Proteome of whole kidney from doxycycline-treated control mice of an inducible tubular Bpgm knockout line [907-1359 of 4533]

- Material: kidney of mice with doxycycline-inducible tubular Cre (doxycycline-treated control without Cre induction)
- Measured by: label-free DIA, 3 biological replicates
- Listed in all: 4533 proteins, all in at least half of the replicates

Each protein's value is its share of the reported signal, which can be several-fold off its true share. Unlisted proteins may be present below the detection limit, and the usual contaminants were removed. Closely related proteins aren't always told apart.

Fhl1 [P97447]: 130 ppm; Arpc3 [Q9JM76]: 130 ppm; Elavl1 [P70372]: 130 ppm; Macroh2a2 [Q8CCK0]: 130 ppm; Vamp3/Vamp2 [P63024]: 130 ppm; Lman2 [Q9DBH5]: 130 ppm; Hnrnpl [Q8R081]: 130 ppm; Ndufa8 [Q9DCJ5]: 130 ppm; Dnaja2 [Q9QYJ0]: 130 ppm; Ola1 [Q9CZ30]: 130 ppm; Gpd2 [Q64521]: 130 ppm; Acot4 [Q8BWN8]: 130 ppm; Txnl1 [Q8CDN6]: 130 ppm; Ywhag [P61982]: 120 ppm; Slc2a2 [P14246]: 120 ppm; Vars1 [Q9Z1Q9]: 120 ppm; Hsph1 [Q61699]: 120 ppm; Ctsz [Q9WUU7]: 120 ppm; Ndufb1 [P0DN34]: 120 ppm; Magoh/Magohb [P61327]: 120 ppm; Hpd [P49429]: 120 ppm; Arl8a/Arl8b [Q8VEH3]: 120 ppm.
Mt-Cyb [P00158]: 120 ppm; Tango2 [P54797]: 120 ppm; Syncrip [Q7TMK9]: 120 ppm; Vapa [Q9WV55]: 120 ppm; Slc6a6 [O35316]: 120 ppm; Hdhd2 [Q3UGR5]: 120 ppm; Pdia6 [Q922R8]: 120 ppm; Dhfr [P00375]: 120 ppm; Ndufa1 [O35683]: 120 ppm; Rpn2 [Q9DBG6]: 120 ppm; Ighg1 [P01868]: 120 ppm; Mtco1 [P00397]: 120 ppm; Tmem205 [Q91XE8]: 120 ppm; Fgb [Q8K0E8]: 120 ppm; Faf2 [Q3TDN2]: 120 ppm; Gstk1 [Q9DCM2]: 120 ppm; Tpm4 [Q6IRU2]: 120 ppm; Rab18 [P35293]: 120 ppm; Arsb [P50429]: 120 ppm; Glod5 [Q9D8I3]: 120 ppm; Ap2a2 [P17427]: 120 ppm; Scin [Q60604]: 120 ppm.
Acly [Q91V92]: 120 ppm; Myh10 [Q61879]: 120 ppm; Upp1 [P52624]: 120 ppm; Surf4 [Q64310]: 120 ppm; Vps35 [Q9EQH3]: 120 ppm; Ywhah [P68510]: 120 ppm; Capza1 [P47753]: 120 ppm; Ap1b1/Ap2b1 [O35643]: 120 ppm; Fech [P22315]: 120 ppm; Ddx3x [Q62167]: 120 ppm; Sri [Q6P069]: 120 ppm; Vnn1 [Q9Z0K8]: 120 ppm; Dpp4 [P28843]: 120 ppm; Add1 [Q9QYC0]: 120 ppm; Hsd17b11 [Q9EQ06]: 120 ppm; Phgdh [Q61753]: 120 ppm; Ehd3 [Q9QXY6]: 120 ppm; Rab5a [Q9CQD1]: 120 ppm; Rpl3 [P27659]: 120 ppm; Pygb [Q8CI94]: 120 ppm; Pfn2 [Q9JJV2]: 110 ppm; Chchd3 [Q9CRB9]: 110 ppm.
Nars1 [Q8BP47]: 110 ppm; Dars1 [Q922B2]: 110 ppm; St13 [Q99L47]: 110 ppm; Tagln [P37804]: 110 ppm; Rab1b [Q9D1G1]: 110 ppm; Ywhaq [P68254]: 110 ppm; Lrba [Q9ESE1]: 110 ppm; Stard10 [Q9JMD3]: 110 ppm; Tinagl1 [Q99JR5]: 110 ppm; Itga6 [Q61739]: 110 ppm; Ctsh [P49935]: 110 ppm; Ptcd3 [Q14C51]: 110 ppm; Aldh3a1/Aldh3a2 [P47739]: 110 ppm; Snrpd2 [P62317]: 110 ppm; Otub1 [Q7TQI3]: 110 ppm; Vps29 [Q9QZ88]: 110 ppm; Hdgf [P51859]: 110 ppm; Pfkl [P12382]: 110 ppm; Uroc1 [Q8VC12]: 110 ppm; Gnai2 [P08752]: 110 ppm; Nhsl3 [A2A7S8]: 110 ppm; Hsd17b12 [O70503]: 110 ppm.
Tpp1 [O89023]: 110 ppm; Hspa4 [Q61316]: 110 ppm; Rabggta [Q9JHK4]: 110 ppm; Get3 [O54984]: 110 ppm; Arf6 [P62331]: 110 ppm; Nat8f1 [Q9JIZ0]: 110 ppm; Ufl1 [Q8CCJ3]: 110 ppm; Capza2 [P47754]: 110 ppm; Cdhr5 [Q8VHF2]: 110 ppm; Acss2 [Q9QXG4]: 110 ppm; Uso1 [Q9Z1Z0]: 110 ppm; Ak1 [Q9R0Y5]: 110 ppm; Tmed4 [Q8R1V4]: 110 ppm; Slc12a3 [P59158]: 110 ppm; Ssr1 [Q9CY50]: 110 ppm; Ide [Q9JHR7]: 110 ppm; Gfm1 [Q8K0D5]: 110 ppm; Eif2s2 [Q99L45]: 110 ppm; Apmap [Q9D7N9]: 110 ppm; Tmed10 [Q9D1D4]: 110 ppm; Dynll2 [Q9D0M5]: 110 ppm; Epb41 [P48193]: 110 ppm.
Abcb8 [Q9CXJ4]: 110 ppm; Myo7b [Q99MZ6]: 110 ppm; Gnai3 [Q9DC51]: 110 ppm; Nmnat3 [Q99JR6]: 110 ppm; H2ac15 [Q8CGP7]: 110 ppm; Gstt3 [Q99L20]: 110 ppm; Rbm39 [Q8VH51]: 110 ppm; Hdhd3 [Q9CYW4]: 110 ppm; Anxa11 [P97384]: 110 ppm; Ndufb8 [Q9D6J5]: 110 ppm; Iqgap2 [Q3UQ44]: 110 ppm; Dnpep [Q9Z2W0]: 110 ppm; Apool [Q78IK4]: 110 ppm; Snx2 [Q9CWK8]: 110 ppm; Coro1b [Q9WUM3]: 110 ppm; Rps17 [P63276]: 110 ppm; Pcbp1 [P60335]: 110 ppm; Qprt [Q91X91]: 110 ppm; Acsf3 [Q3URE1]: 110 ppm; Nptn [P97300]: 100 ppm; Cyp4a10 [O88833]: 100 ppm; Coro1c [Q9WUM4]: 100 ppm.
Baiap2 [Q8BKX1]: 100 ppm; Ca12 [Q8CI85]: 100 ppm; Cct7 [P80313]: 100 ppm; Sgpl1 [Q8R0X7]: 100 ppm; Hint1 [P70349]: 100 ppm; Rnpep [Q8VCT3]: 100 ppm; Kyat1 [Q8BTY1]: 100 ppm; Aacs [Q9D2R0]: 100 ppm; Tmt1b [Q9DD20]: 100 ppm; Snx9 [Q91VH2]: 100 ppm; Mapt [P10637]: 100 ppm; Sars1 [P26638]: 100 ppm; Emc7 [Q9EP72]: 100 ppm; Ptprf [A2A8L5]: 100 ppm; Cap1 [P40124]: 100 ppm; Ncln [Q8VCM8]: 100 ppm; Vamp8 [O70404]: 100 ppm; Myl6 [Q60605]: 100 ppm; Clic5 [Q8BXK9]: 100 ppm; Blmh [Q8R016]: 100 ppm; Glo1 [Q9CPU0]: 100 ppm; Kng1 [O08677]: 99 ppm.
Csde1 [Q91W50]: 99 ppm; Pals2 [Q9JLB0]: 99 ppm; Cmpk2 [Q3U5Q7]: 99 ppm; Rpl36a [P83882]: 99 ppm; Ap2b1 [Q9DBG3]: 99 ppm; Arpc1a [Q9R0Q6]: 99 ppm; Cbx1 [P83917]: 99 ppm; Ssbp1 [Q9CYR0]: 99 ppm; Plvap [Q91VC4]: 98 ppm; Ddx3y/Ddx3x [Q62095]: 98 ppm; Anxa7 [Q07076]: 98 ppm; Igfbp7 [Q61581]: 98 ppm; Copb1 [Q9JIF7]: 98 ppm; Ctnnd1 [P30999]: 98 ppm; Slc25a21 [Q8BZ09]: 98 ppm; Slc25a45 [Q8CFJ7]: 98 ppm; Hmgcs1 [Q8JZK9]: 98 ppm; Bsnd [Q8VIM4]: 98 ppm; Col4a1 [P02463]: 97 ppm; Cp [Q61147]: 97 ppm; Snap23 [O09044]: 97 ppm; Cda [P56389]: 97 ppm.
Rpl29 [P47915]: 96 ppm; Psmb4 [P99026]: 96 ppm; Nme3 [Q9WV85]: 96 ppm; Nfs1 [Q9Z1J3]: 96 ppm; Aldoc [P05063]: 96 ppm; Magt1 [Q9CQY5]: 95 ppm; Ftl1 [P29391]: 95 ppm; Gpd1l [Q3ULJ0]: 95 ppm; Arcn1 [Q5XJY5]: 95 ppm; Nit1 [Q8VDK1]: 95 ppm; Sntb2 [Q61235]: 95 ppm; Lman1 [Q9D0F3]: 95 ppm; Rrbp1 [Q99PL5]: 94 ppm; As3mt [Q91WU5]: 94 ppm; Anxa3 [O35639]: 94 ppm; Serpinb1a [Q9D154]: 94 ppm; Dguok [Q9QX60]: 94 ppm; Fbn1 [Q61554]: 94 ppm; Tmem109 [Q3UBX0]: 94 ppm; Ssr4 [Q62186]: 93 ppm; Ttc38 [A3KMP2]: 93 ppm; Lipa [Q9Z0M5]: 93 ppm.
Eif3e [P60229]: 93 ppm; Fkbp3 [Q62446]: 93 ppm; Lxn [P70202]: 93 ppm; Wars1 [P32921]: 93 ppm; Hdlbp [Q8VDJ3]: 93 ppm; Fn1 [P11276]: 92 ppm; Mvd [Q99JF5]: 92 ppm; Col18a1 [P39061]: 92 ppm; Nid1 [P10493]: 92 ppm; Hacl1 [Q9QXE0]: 92 ppm; Sar1b [Q9CQC9]: 92 ppm; Gart [Q64737]: 92 ppm; Serpinf2 [Q61247]: 92 ppm; Ckb [Q04447]: 92 ppm; Cse1l [Q9ERK4]: 92 ppm; Smpdl3a [P70158]: 92 ppm; Poldip2 [Q91VA6]: 92 ppm; Mtap [Q9CQ65]: 92 ppm; Echdc3 [Q9D7J9]: 92 ppm; C1qbp [O35658]: 92 ppm; Sptb [P15508]: 91 ppm; Pdk2 [Q9JK42]: 91 ppm.
Rdh7 [O88451]: 91 ppm; Dpp7 [Q9ET22]: 91 ppm; Uqcrh [P99028]: 91 ppm; Psmd4 [O35226]: 91 ppm; Ddb1 [Q3U1J4]: 91 ppm; Rbmxl1/Rbmx [Q91VM5]: 90 ppm; Acot12 [Q9DBK0]: 90 ppm; Hras [Q61411]: 90 ppm; Cox6a1 [P43024]: 90 ppm; Lad1 [P57016]: 90 ppm; Hprt1 [P00493]: 90 ppm; Ctnnb1 [Q02248]: 89 ppm; Renbp [P82343]: 89 ppm; Ugt3a1 [Q3UP75]: 89 ppm; Sepsecs [Q6P6M7]: 89 ppm; Fth1 [P09528]: 89 ppm; Slc5a8 [Q8BYF6]: 89 ppm; Nat8 [Q9JIY7]: 89 ppm; Ostf1 [Q62422]: 88 ppm; Mri1 [Q9CQT1]: 88 ppm; Eif4a3 [Q91VC3]: 88 ppm; Tbce [Q8CIV8]: 88 ppm.
Lpcat3 [Q91V01]: 88 ppm; Ugdh [O70475]: 88 ppm; Arl8b [Q9CQW2]: 87 ppm; Pa2g4 [P50580]: 87 ppm; Mecr [Q9DCS3]: 87 ppm; Btf3 [Q64152]: 87 ppm; Col1a1 [P11087]: 87 ppm; Decr2 [Q9WV68]: 87 ppm; Pcbp2 [Q61990]: 87 ppm; Tpr [F6ZDS4]: 87 ppm; Cenpv [Q9CXS4]: 87 ppm; Slc16a1 [P53986]: 87 ppm; Mpst [Q99J99]: 86 ppm; Aspa [Q8R3P0]: 86 ppm; Lars1 [Q8BMJ2]: 86 ppm; Cisd3 [B1AR13]: 86 ppm; Psmb2 [Q9R1P3]: 86 ppm; Bckdhb [Q6P3A8]: 86 ppm; Gldc [Q91W43]: 86 ppm; Baz1b [Q9Z277]: 86 ppm; Ddx6 [P54823]: 86 ppm; Ddx5 [Q61656]: 86 ppm.
Actr1a/Actr1b [P61164]: 86 ppm; Serpinb6 [Q60854]: 86 ppm; Psmc6 [P62334]: 86 ppm; Pyroxd2 [Q3U4I7]: 85 ppm; Pafah1b2 [Q61206]: 85 ppm; Fdxr [Q61578]: 85 ppm; Rtcb [Q99LF4]: 85 ppm; Carhsp1 [Q9CR86]: 85 ppm; Dbi [P31786]: 85 ppm; Trim28 [Q62318]: 85 ppm; Stx8 [O88983]: 85 ppm; Man2b1 [O09159]: 84 ppm; Gcat [O88986]: 84 ppm; Psmd7 [P26516]: 84 ppm; Timm50 [Q9D880]: 83 ppm; Serpinh1 [P19324]: 83 ppm; Rdh14 [Q9ERI6]: 83 ppm; Lama5 [Q61001]: 83 ppm; Capn2 [O08529]: 83 ppm; Snap29 [Q9ERB0]: 83 ppm, seen in 2 of 3; Gstm2 [P15626]: 83 ppm; Atp1b3 [P97370]: 83 ppm.
Raly [Q64012]: 83 ppm; Hnrnpul2 [Q00PI9]: 83 ppm; Abce1 [P61222]: 83 ppm; Hhatl [Q9D1G3]: 83 ppm; Kynu [Q9CXF0]: 82 ppm, seen in 2 of 3; Lrp1 [Q91ZX7]: 82 ppm; Naxd [Q9CZ42]: 82 ppm; Maoa [Q64133]: 82 ppm; Lims1 [Q99JW4]: 82 ppm; Add3 [Q9QYB5]: 82 ppm; Asah1 [Q9WV54]: 82 ppm; Erp44 [Q9D1Q6]: 82 ppm; Adsl [P54822]: 82 ppm; Parp1 [P11103]: 81 ppm; Amdhd2 [Q8JZV7]: 81 ppm; Lamc1 [P02468]: 81 ppm; Scly [Q9JLI6]: 81 ppm; Bcam [Q9R069]: 81 ppm; Glb1 [P23780]: 81 ppm; Dad1 [P61804]: 81 ppm; Aprt [P08030]: 81 ppm; Nqo1 [Q64669]: 81 ppm.
Prkar1a [Q9DBC7]: 81 ppm; Mrpl45 [Q9D0Q7]: 81 ppm; Mylk [Q6PDN3]: 81 ppm; Psmb5 [O55234]: 81 ppm; Ctsa [P16675]: 81 ppm; Tspan8 [Q8R3G9]: 81 ppm; Gclm [O09172]: 81 ppm; Myo1d [Q5SYD0]: 81 ppm; Gna11 [P21278]: 81 ppm; Ephx1 [Q9D379]: 81 ppm; Folr1 [P35846]: 81 ppm; Gfus [P23591]: 81 ppm; Set [Q9EQU5]: 81 ppm; Mapk1 [P63085]: 81 ppm; Eif3k [Q9DBZ5]: 81 ppm; Cops4 [O88544]: 80 ppm; Purb [O35295]: 80 ppm; Ca15 [Q99N23]: 80 ppm; Mrpl37 [Q921S7]: 80 ppm; Tpm2 [P58774]: 80 ppm; Farsb [Q9WUA2]: 80 ppm; Acot7 [Q91V12]: 80 ppm.
Grpel1 [Q99LP6]: 80 ppm; Snrpd1 [P62315]: 80 ppm; Polr2a [P08775]: 80 ppm; Gnas [P63094]: 80 ppm; Lmnb1 [P14733]: 79 ppm; S100g [P97816]: 79 ppm; Rmdn1 [Q9DCV4]: 79 ppm; Mat2b [Q99LB6]: 79 ppm; Sorbs1 [Q62417]: 79 ppm; Slc25a22 [Q9D6M3]: 79 ppm; Ap3d1 [O54774]: 79 ppm; Alyref [O08583]: 79 ppm; Ppif [Q99KR7]: 79 ppm; Lasp1 [Q61792]: 79 ppm; Adhfe1 [Q8R0N6]: 79 ppm; Pkp4 [Q68FH0]: 79 ppm; Cpsf6 [Q6NVF9]: 79 ppm; Sf3b3 [Q921M3]: 78 ppm; Glg1 [Q61543]: 78 ppm; Apex1 [P28352]: 78 ppm; Ube2m [P61082]: 78 ppm; Psma5 [Q9Z2U1]: 78 ppm.
Erlin2 [Q8BFZ9]: 78 ppm; Tecr [Q9CY27]: 78 ppm; Serhl [Q9EPB5]: 78 ppm; Treh [Q9JLT2]: 78 ppm; Slc5a12 [Q49B93]: 78 ppm; Naga [Q9QWR8]: 78 ppm; Eprs1 [Q8CGC7]: 77 ppm; Pdcd6ip [Q9WU78]: 77 ppm; Dhx15 [O35286]: 77 ppm; Nid2 [O88322]: 77 ppm; Bzw1 [Q9CQC6]: 77 ppm; Cbs [Q91WT9]: 77 ppm; Ap1g1 [P22892]: 77 ppm; Gspt1 [Q8R050]: 76 ppm; Etf1 [Q8BWY3]: 76 ppm; Dhtkd1 [A2ATU0]: 76 ppm; Mrps11 [Q9DCA2]: 76 ppm; Khsrp [Q3U0V1]: 76 ppm; Jup [Q02257]: 76 ppm; Mtpn [P62774]: 76 ppm; Capn1 [O35350]: 76 ppm; Plpp3 [Q99JY8]: 76 ppm.
Cdipt [Q8VDP6]: 76 ppm; Eif3c [Q8R1B4]: 76 ppm; Stt3a [P46978]: 76 ppm; Cd63 [P41731]: 76 ppm; Gars1 [Q9CZD3]: 75 ppm; Cox7a2 [P48771]: 75 ppm; Agfg1 [Q8K2K6]: 75 ppm; Coq7 [P97478]: 75 ppm; H2ac21 [Q64522]: 75 ppm; Aars1 [Q8BGQ7]: 75 ppm; Elp1 [Q7TT37]: 75 ppm; Irgm1 [Q60766]: 75 ppm; Akr1b8 [P45377]: 75 ppm; Hp1bp3 [Q3TEA8]: 75 ppm; Me3 [Q8BMF3]: 75 ppm; Entpd5 [Q9WUZ9]: 75 ppm; Nudt7 [Q99P30]: 75 ppm; Vwa5a [Q99KC8]: 75 ppm; H6pd [Q8CFX1]: 75 ppm; M6pr [P24668]: 75 ppm; Ube2l3 [P68037]: 75 ppm; Asph [Q8BSY0]: 74 ppm.
Nudt4 [Q8R2U6]: 74 ppm; Sec23b [Q9D662]: 74 ppm; Xpnpep2 [B1AVD1]: 74 ppm; Myg1 [Q9JK81]: 74 ppm; Preb [Q9WUQ2]: 74 ppm; Ptgr2 [Q8VDQ1]: 74 ppm; Pxmp4 [Q9JJW0]: 74 ppm; Sec31a [Q3UPL0]: 74 ppm; Npepl1 [Q6NSR8]: 73 ppm; Lactb [Q9EP89]: 73 ppm; Hspa12a [Q8K0U4]: 73 ppm; Copb2 [O55029]: 73 ppm; Ccs [Q9WU84]: 73 ppm; Supt4h1a/Supt4h1b [P63271]: 73 ppm; Itga3 [Q62470]: 73 ppm; Ube2d3/Ube2d2 [P61079]: 73 ppm; Pgls [Q9CQ60]: 72 ppm; Tmco1 [Q921L3]: 72 ppm; Pitpnb [P53811]: 72 ppm; Eif3d [O70194]: 72 ppm; Tnpo3 [Q6P2B1]: 72 ppm; Itgb6 [Q9Z0T9]: 72 ppm.
Rab2a [P53994]: 72 ppm; Lamp1 [P11438]: 72 ppm; Kars1 [Q99MN1]: 72 ppm; Isca1 [Q9D924]: 72 ppm; Epb41l1 [Q9Z2H5]: 72 ppm; Agpat3 [Q9D517]: 72 ppm; Lgmn [O89017]: 71 ppm; Sf1 [Q64213]: 71 ppm; Yes1 [Q04736]: 71 ppm; Dmtn [Q9WV69]: 71 ppm; Trpv4 [Q9EPK8]: 71 ppm; Pdhx [Q8BKZ9]: 71 ppm; Nucks1 [Q80XU3]: 71 ppm; Eif3h [Q91WK2]: 71 ppm; Rps27/Rps27l [Q6ZWU9]: 71 ppm; Afg3l2 [Q8JZQ2]: 71 ppm; Prpsap1 [Q9D0M1]: 71 ppm; Fasn [P19096]: 71 ppm; Endog [O08600]: 71 ppm; Ttll12 [Q3UDE2]: 71 ppm; Wdr77 [Q99J09]: 71 ppm; Snrpa1 [P57784]: 71 ppm.
Mrps27 [Q8BK72]: 70 ppm; Mrps34 [Q9JIK9]: 70 ppm; Pacsin3 [Q99JB8]: 70 ppm; Atp6v1g3 [Q8BMC1]: 70 ppm; Ddx1 [Q91VR5]: 70 ppm; Clpx [Q9JHS4]: 70 ppm; Tomm70 [Q9CZW5]: 70 ppm; Pafah1b1 [P63005]: 70 ppm; Prps2 [Q9CS42]: 70 ppm; Mrpl21 [Q9D1N9]: 70 ppm; Chmp4b [Q9D8B3]: 70 ppm; Slc25a51 [Q5HZI9]: 70 ppm; Pip4k2c [Q91XU3]: 70 ppm.